== Proteins co-purifying with Utp18-GFP versus free GFP in yeast cells expressing the b2-DHFR import clogger ==

Utp18-GFP and free GFP were isolated on GFP-Trap beads from Saccharomyces cerevisiae after 5 h of galactose-induced expression of b2-DHFR. This presequence-DHFR fusion stalls in the mitochondrial import channels and causes mitochondrial precursor proteins to accumulate outside the organelle. Utp18 is part of the UTP-B module of the nucleolar small-subunit processome.

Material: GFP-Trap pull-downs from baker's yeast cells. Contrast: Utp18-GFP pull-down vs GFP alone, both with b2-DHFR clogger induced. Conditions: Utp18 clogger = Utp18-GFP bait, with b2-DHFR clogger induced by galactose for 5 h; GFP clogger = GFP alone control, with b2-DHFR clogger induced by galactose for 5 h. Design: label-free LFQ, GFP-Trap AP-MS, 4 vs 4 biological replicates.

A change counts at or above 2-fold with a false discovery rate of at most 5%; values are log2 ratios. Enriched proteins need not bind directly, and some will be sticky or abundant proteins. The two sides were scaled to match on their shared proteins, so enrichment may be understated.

Of 1034 proteins tested, 88 were enriched.

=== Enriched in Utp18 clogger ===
U3 small nucleolar RNA-associated protein 18 (UTP18): +15.5, 4/4 agree, q=6e-09; U3 small nucleolar RNA-associated protein 21 (UTP21): +12.2, 4/4 agree, q=3e-05; Casein kinase II subunit alpha' (CKA2): +7.6, 4/4 agree, q=6e-05; Protein SOF1 (SOF1): +6.6, 4/4 agree, q=2e-05; ATP-dependent RNA helicase ROK1 (ROK1): +6.0, 4/4 agree, q=4e-05; Nucleolar complex protein 14 (NOP14): +5.9, 4/4 agree, q=2e-06; Protein BFR2 (BFR2): +5.8, 4/4 agree, q=3e-06; U3 small nucleolar ribonucleoprotein protein IMP4 (IMP4): +5.7, 4/4 agree, q=5e-07; Ribosome biogenesis protein BMS1 (BMS1): +5.5, 4/4 agree, q=4e-08; NET1-associated nuclear protein 1 (NAN1): +5.2, 4/4 agree, q=7e-05; Ribosome biogenesis protein ENP2 (ENP2): +5.1, 4/4 agree, q=3e-06; U3 small nucleolar RNA-associated protein 10 (UTP10): +4.9, 4/4 agree, q=3e-05; U3 small nucleolar RNA-associated protein 22 (UTP22): +4.8, 4/4 agree, q=2e-06; Pre-rRNA-processing protein PNO1 (PNO1): +4.5, 4/4 agree, q=3e-06; U3 small nucleolar RNA-associated protein 11 (UTP11): +4.4, 4/4 agree, q=1e-05; U3 small nucleolar RNA-associated protein 7 (UTP7): +4.3, 4/4 agree, q=6e-06; U3 small nucleolar RNA-associated protein MPP10 (MPP10): +4.2, 4/4 agree, q=2e-07; rRNA biogenesis protein RRP5 (RRP5): +3.9, 4/4 agree, q=5e-07; U3 small nucleolar ribonucleoprotein protein IMP3 (IMP3): +3.9, 4/4 agree, q=1e-05; RNA cytidine acetyltransferase (KRE33): +3.8, 4/4 agree, q=3e-05; U3 small nucleolar RNA-associated protein 16 (BUD21): +3.7, 4/4 agree, q=0.02.
U3 small nucleolar RNA-associated protein 20 (UTP20): +3.4, 4/4 agree, q=0.0005; KRR1 small subunit processome component (KRR1): +3.2, 4/4 agree, q=0.003; ATP-dependent RNA helicase HCA4 (HCA4): +3.1, 4/4 agree, q=0.0002; Cell division control protein 48 (CDC48): +3.0, 4/4 agree, q=3e-05; Something about silencing protein 10 (SAS10): +2.9, 4/4 agree, q=6e-05; Ribosome biogenesis protein MAK21 (MAK21): +2.8, 4/4 agree, q=0.001; Ribosomal RNA-processing protein 12 (RRP12): +2.6, 4/4 agree, q=0.0002; UBX domain-containing protein 1 (SHP1): +2.3, 4/4 agree, q=0.0004; U3 small nucleolar RNA-associated protein 14 (UTP14): +2.1, 4/4 agree, q=0.0004; Nucleolar protein 4 (NOP4): +1.7, 4/4 agree, q=0.0005; Cytochrome oxidase assembly protein SHY1 (SHY1): +1.6, 4/4 agree, q=0.003; Single-stranded DNA-binding protein RIM1, mitochondrial (RIM1): +1.5, 4/4 agree, q=8e-05; Acyl-coenzyme A oxidase (POX1): +1.4, 4/4 agree, q=0.02; Mitochondrial genome maintenance protein MGM101 (MGM101): +1.3, 4/4 agree, q=0.001; Pentafunctional AROM polypeptide (ARO1): +1.3, 4/4 agree, q=0.01; SEH-associated protein 4 (SEA4): +1.3, 4/4 agree, q=0.002; Nucleoporin SEH1 (SEH1): +1.2, 4/4 agree, q=0.02; Target of rapamycin complex 1 subunit TCO89 (TCO89): +1.2, 4/4 agree, q=0.01; Nitrogen permease reactivator protein (NPR1): +1.2, 4/4 agree, q=0.002; Ribosome biogenesis protein ERB1 (ERB1): +1.2, 4/4 agree, q=0.02; Homoisocitrate dehydrogenase, mitochondrial (LYS12): +1.2, 4/4 agree, q=0.002.
ATP-dependent RNA helicase HAS1 (HAS1): +1.2, 4/4 agree, q=0.01; Mitochondrial escape protein 2 (YME2): +1.1, 4/4 agree, q=0.01; Y' element ATP-dependent helicase protein 1 copy 6 (YRF1-6/YRF1-7/YRF1-3/…): +1.1, 4/4 agree, q=0.05; Ribosome biogenesis protein BRX1 (BRX1): +1.1, 4/4 agree, q=0.0002; rRNA-processing protein EFG1 (EFG1): +1.1, 4/4 agree, q=0.0005; Nitrogen permease regulator 3 (NPR3): +1.1, 4/4 agree, q=0.005; Periodic tryptophan protein 1 (PWP1): +1.1, 4/4 agree, q=0.01; rRNA-processing protein EBP2 (EBP2): +1.0, 4/4 agree, q=0.002; Target of rapamycin complex subunit LST8 (LST8): +1.0, 4/4 agree, q=0.02; Nucleolar protein 12 (NOP12): +1.0, 4/4 agree, q=0.002; Ribosome biogenesis protein SSF1 (SSF1): +1.0, 4/4 agree, q=0.002.

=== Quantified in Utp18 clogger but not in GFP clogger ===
U3 small nucleolar RNA-associated protein 6 (UTP6): 4/4 replicates; Casein kinase II subunit beta' (CKB2): 4/4 replicates; Casein kinase II subunit beta (CKB1): 4/4 replicates; U3 small nucleolar RNA-associated protein 12 (DIP2): 4/4 replicates; U3 small nucleolar RNA-associated protein 13 (UTP13): 4/4 replicates; Periodic tryptophan protein 2 (PWP2): 4/4 replicates; Casein kinase II subunit alpha (CKA1): 4/4 replicates; Ribosome biogenesis protein UTP30 (UTP30): 4/4 replicates; U3 small nucleolar RNA-associated protein 9 (UTP9): 4/4 replicates.
Essential nuclear protein 1 (ENP1): 4/4 replicates; Nucleolar complex protein 4 (NOC4): 4/4 replicates; U3 small nucleolar RNA-associated protein 8 (UTP8): 4/4 replicates; U3 small nucleolar RNA-associated protein 5 (UTP5): 4/4 replicates; rRNA processing protein RCL1 (RCL1): 4/4 replicates; U3 small nucleolar RNA-associated protein 15 (UTP15): 4/4 replicates; U3 small nucleolar RNA-associated protein 4 (UTP4): 4/4 replicates; Ribosomal RNA small subunit methyltransferase NEP1 (EMG1): 4/4 replicates; rRNA-processing protein FCF1 (FCF1): 4/4 replicates.
Ribosomal RNA-processing protein 7 (RRP7): 4/4 replicates; Cullin-8 (RTT101): 4/4 replicates; Regulator of rDNA transcription protein 14 (RRT14): 4/4 replicates; E3 ubiquitin-protein ligase linker protein MMS1 (MMS1): 4/4 replicates; Transcription factor IIIA (PZF1): 4/4 replicates; Glycerol-3-phosphate O-acyltransferase 1 (SCT1): 4/4 replicates; Protein FAF1 (FAF1): 4/4 replicates; Synaptobrevin homolog YKT6 (YKT6): 4/4 replicates; Pentamidine resistance factor, mitochondrial (PNT1): 4/4 replicates.
Protein CRT10 (CRT10): 4/4 replicates; Vacuolar transporter chaperone complex subunit 4 (VTC4): 4/4 replicates; Large ribosomal subunit protein mL43 (MRPL51): 4/4 replicates; DNA-directed RNA polymerases I, II, and III subunit RPABC1 (RPB5): 4/4 replicates; Protein transport protein SEC23 (SEC23): 4/4 replicates; Diacylglycerol O-acyltransferase 1 (DGA1): 4/4 replicates; Maintenance of telomere capping protein 5 (MTC5): 4/4 replicates; Inosine-5'-monophosphate dehydrogenase 2 (IMD2): 4/4 replicates.

The bait and its UTP-B partners Utp21, Pwp2, Utp13, Dip2/Utp12 and Utp6 top the list, together with UTP-A subunits, Mpp10, Imp3, Imp4, Bms1 and other 90S factors. All four casein kinase 2 subunits also co-purify, consistent with the known association of CK2 with the processome.